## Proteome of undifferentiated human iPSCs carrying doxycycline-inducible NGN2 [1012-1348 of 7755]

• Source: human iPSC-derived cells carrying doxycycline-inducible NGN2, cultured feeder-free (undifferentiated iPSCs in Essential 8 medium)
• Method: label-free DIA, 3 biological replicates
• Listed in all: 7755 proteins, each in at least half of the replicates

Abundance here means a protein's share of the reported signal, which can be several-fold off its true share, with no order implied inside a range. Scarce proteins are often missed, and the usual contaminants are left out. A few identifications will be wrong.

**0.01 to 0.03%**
• ACADM [P11310]
• ACOT13 [Q9NPJ3]
• ACOT7 [O00154]
• ACP1 [P24666]
• ACTL6B [O94805]
• ACTR1A [P61163]
• ACTR3B [Q9P1U1]
• ADAR [P55265]
• ADD1 [P35611]
• ADD2 [P35612]
• ADD3 [Q9UEY8]
• ADSL [P30566]
• AFDN [P55196]
• AIF1L [Q9BQI0]
• ANXA11 [P50995]
• ANXA7 [P20073]
• AP2B1 [P63010]
• AP2S1 [P53680]
• AP3B1 [O00203]
• AP3M1 [Q9Y2T2]
• APLP2 [Q06481]
• APRT [P07741]
• ARHGDIA [P52565]
• ARL2 [P36404]
• ARPC5L [Q9BPX5]
• ATP13A1 [Q9HD20]
• ATP1A3 [P13637]
• ATXN10 [Q9UBB4]
• BAZ1B [Q9UIG0]
• BCCIP [Q9P287]
• BCLAF1 [Q9NYF8]
• BMS1 [Q14692]
• BOLA2 [Q9H3K6]
• BUD31 [P41223]
• BYSL [Q13895]
• CALB1 [P05937]
• CAPZA2 [P47755]
• CARS1 [P49589]
• CCAR1 [Q8IX12]
• CCDC124 [Q96CT7]
• CCDC6 [Q16204]
• CD9 [P21926]
• CHD7 [Q9P2D1]
• CHERP [Q8IWX8]
• CLUH [O75153]
• CNN3 [Q15417]
• COPE [O14579]
• COPG1 [Q9Y678]
• COPZ1 [P61923]
• CPNE1 [Q99829]
• CPSF1 [Q10570]
• CPSF2 [Q9P2I0]
• CPSF3 [Q9UKF6]
• CPVL [Q9H3G5]
• CRABP2 [P29373]
• CRTAP [O75718]
• CSNK2A1 [P68400]
• CSNK2A2 [P19784]
• CSTF2 [P33240]
• CTNND1 [O60716]
• CWC22 [Q9HCG8]
• CXADR [P78310]
• CYB5A [P00167]
• CYFIP1 [Q7L576]
• DAD1 [P61803]
• DCAF13 [Q9NV06]
• DCTN2 [Q13561]
• DDX27 [Q96GQ7]
• DDX54 [Q8TDD1]
• DHCR7 [Q9UBM7]
• DHX8 [Q14562]
• DIMT1 [Q9UNQ2]
• DNAAF5 [Q86Y56]
• DNAJB11 [Q9UBS4]
• DNAJC8 [O75937]
• DNM3 [Q9UQ16]
• DPP3 [Q9NY33]
• DSTN [P60981]
• DTNBP1 [Q96EV8]
• DTYMK [P23919]
• DYNC1I2 [Q13409]
• DYNLL1 [P63167]
• DYNLRB1 [Q9NP97]
• EBNA1BP2 [Q99848]
• EIF2A [Q9BY44]
• EIF4H [Q15056]
• EMC1 [Q8N766]
• EMG1 [Q92979]
• ENSA [O43768]
• EPHA2 [P29317]
• ERLIN2 [O94905]
• EXOSC4 [Q9NPD3]
• EXOSC6 [Q5RKV6]
• EXOSC9 [Q06265]
• F11R [Q9Y624]
• FAF2 [Q96CS3]
• FAM162A [Q96A26]
• FKBP10 [Q96AY3]
• FKBP8 [Q14318]
• FLOT1 [O75955]
• FTH1 [P02794]
• FTSJ3 [Q8IY81]
• G6PD [P11413]
• GCDH [Q92947]
• GCSH [P23434]
• GLS [O94925]
• GMFB [P60983]
• GMPPB [Q9Y5P6]
• GNAI3 [P08754]
• GNPDA1 [P46926]
• GRHPR [Q9UBQ7]
• GSN [P06396]
• GSR [P00390]
• HADH [Q16836]
• HEXB [P07686]
• HINT1 [P49773]
• HP1BP3 [Q5SSJ5]
• HSD17B12 [Q53GQ0]
• HSP90AB3P [Q58FF7]
• IDI1 [Q13907]
• IK [Q13123]
• IPO9 [Q96P70]
• IQGAP2 [Q13576]
• IST1 [P53990]
• ITGA6 [P23229]
• IWS1 [Q96ST2]
• JPT2 [Q9H910]
• KDM1A [O60341]
• KIF11 [P52732]
• KIF2A [O00139]
• KPNA3 [O00505]
• KTN1 [Q86UP2]
• L1RE1 [Q9UN81]
• LAMC1 [P11047]
• LASP1 [Q14847]
• LIG3 [P49916]
• LMAN1 [P49257]
• LPCAT1 [Q8NF37]
• LRRC40 [Q9H9A6]
• LSM7 [Q9UK45]
• LUC7L2 [Q9Y383]
• MACF1 [Q9UPN3]
• MAD2L1 [Q13257]
• MAP2K1 [Q02750]
• MAT2B [Q9NZL9]
• MCTS1 [Q9ULC4]
• MDC1 [Q14676]
• MESD [Q14696]
• METAP1 [P53582]
• MFGE8 [Q08431]
• MPDU1 [O75352]
• MRPL13 [Q9BYD1]
• MRPL21 [Q7Z2W9]
• MRPL37 [Q9BZE1]
• MRPL41 [Q8IXM3]
• MRPL45 [Q9BRJ2]
• MRPL47 [Q9HD33]
• MRPL54 [Q6P161]
• MRPL58 [Q14197]
• MRPS2 [Q9Y399]
• MRPS22 [P82650]
• MRPS27 [Q92552]
• MRPS28 [Q9Y2Q9]
• MRPS31 [Q92665]
• MSMO1 [Q15800]
• MTCH2 [Q9Y6C9]
• MTHFD1L [Q6UB35]
• MTHFD2 [P13995]
• MVD [P53602]
• MYO1B [O43795]
• NAA10 [P41227]
• NAA50 [Q9GZZ1]
• NAP1L1 [P55209]
• NAPA [P54920]
• NCBP1 [Q09161]
• NCBP2 [P52298]
• NCSTN [Q92542]
• NDUFA10 [O95299]
• NDUFA13 [Q9P0J0]
• NDUFA2 [O43678]
• NDUFA4 [O00483]
• NDUFA9 [Q16795]
• NDUFB10 [O96000]
• NDUFB4 [O95168]
• NDUFS2 [O75306]
• NHERF1 [O14745]
• NIP7 [Q9Y221]
• NOL6 [Q9H6R4]
• NOLC1 [Q14978]
• NOP16 [Q9Y3C1]
• NOP58 [Q9Y2X3]
• NRDC [O43847]
• NSF [P46459]
• NSFL1C [Q9UNZ2]
• NSUN2 [Q08J23]
• NT5DC2 [Q9H857]
• NTMT1 [Q9BV86]
• NUCB1 [Q02818]
• NUDCD1 [Q96RS6]
• NUDT11 [Q96G61]
• NUDT5 [Q9UKK9]
• NUMA1 [Q14980]
• NUP133 [Q8WUM0]
• NUP153 [P49790]
• NUP210 [Q8TEM1]
• NUP62 [P37198]
• OGA [O60502]
• P3H1 [Q32P28]
• PACSIN2 [Q9UNF0]
• PAFAH1B1 [P43034]
• PAK1 [Q13153]
• PCMT1 [P22061]
• PCYOX1 [Q9UHG3]
• PDAP1 [Q13442]
• PDCD10 [Q9BUL8]
• PEPD [P12955]
• PFDN1 [O60925]
• PFDN6 [O15212]
• PFKP [Q01813]
• PFN2 [P35080]
• PGAM5 [Q96HS1]
• PGP [A6NDG6]
• PHF5A [Q7RTV0]
• PITPNB [P48739]
• PLCB3 [Q01970]
• PLEC [Q15149]
• PMPCA [Q10713]
• PNO1 [Q9NRX1]
• PNPT1 [Q8TCS8]
• POLR1C [O15160]
• PPID [Q08752]
• PPIG [Q13427]
• PPIL1 [Q9Y3C6]
• PPP1CB [P62140]
• PPP1R12A [O14974]
• PQBP1 [O60828]
• PRKRA [O75569]
• PRPF31 [Q8WWY3]
• PRPS1 [P60891]
• PSMD5 [Q16401]
• PSMG1 [O95456]
• PTK7 [Q13308]
• PTPN2 [P17706]
• PUS7 [Q96PZ0]
• PYCR1 [P32322]
• QPRT [Q15274]
• RAB10 [P61026]
• RAB21 [Q9UL25]
• RAB34 [Q9BZG1]
• RAB8A [P61006]
• RALB [P11234]
• RAVER1 [Q8IY67]
• RBM17 [Q96I25]
• RBM3 [P98179]
• RBPMS [Q93062]
• RFC5 [P40937]
• RGPD8 [O14715]
• RNMT [O43148]
• RO60 [P10155]
• RPL39/RPL39P5 [P62891]
• RPS15 [P62841]
• RRM1 [P23921]
• RRM2 [P31350]
• RRP1 [P56182]
• RTN3 [O95197]
• SAFB [Q15424]
• SAP18 [O00422]
• SAR1A [Q9NR31]
• SAR1B [Q9Y6B6]
• SART3 [Q15020]
• SCD [O00767]
• SCFD1 [Q8WVM8]
• SCO1 [O75880]
• SEC13 [P55735]
• SEC24C [P53992]
• SEC31A [O94979]
• SEPTIN2 [Q15019]
• SF3B6 [Q9Y3B4]
• SH3BGRL [O75368]
• SH3GL2 [Q99962]
• SLC25A24 [Q6NUK1]
• SMARCA2 [P51531]
• SMC2 [O95347]
• SMC3 [Q9UQE7]
• SMS [P52788]
• SMU1 [Q2TAY7]
• SNRPB2 [P08579]
• SNX3 [O60493]
• SRC [P12931]
• SRP54 [P61011]
• SRPRB [Q9Y5M8]
• SRSF11 [Q05519]
• SRSF5 [Q13243]
• ST13 [P50502]
• STAG2 [Q8N3U4]
• STAU1 [O95793]
• STRBP [Q96SI9]
• TAGLN [Q01995]
• TAGLN2 [P37802]
• TBCD [Q9BTW9]
• TBRG4 [Q969Z0]
• TFG [Q92734]
• TIMM13 [Q9Y5L4]
• TIMM44 [O43615]
• TJP2 [Q9UDY2]
• TM9SF2 [Q99805]
• TM9SF4 [Q92544]
• TMCO1 [Q9UM00]
• TMEM167A [Q8TBQ9]
• TMEM43 [Q9BTV4]
• TMOD3 [Q9NYL9]
• TOMM22 [Q9NS69]
• TPP2 [P29144]
• TRMT10C [Q7L0Y3]
• TSR1 [Q2NL82]
• TXLNA [P40222]
• TXNRD1 [Q16881]
• UBE2E2 [Q96LR5]
• UBXN1 [Q04323]
• UGGT1 [Q9NYU2]
• UMPS [P11172]
• UQCRC2 [P22695]
• USP39 [Q53GS9]
• USP9X [Q93008]
• UTF1 [Q5T230]
• UTP15 [Q8TED0]
• UTP20 [O75691]
• VAT1 [Q99536]
• VDAC3 [Q9Y277]
• VSNL1 [P62760]
• VTA1 [Q9NP79]
• WBP11 [Q9Y2W2]
• WDHD1 [O75717]
• WDR12 [Q9GZL7]
• XPO5 [Q9HAV4]
• ZNF326 [Q5BKZ1]
• ZRANB2 [O95218]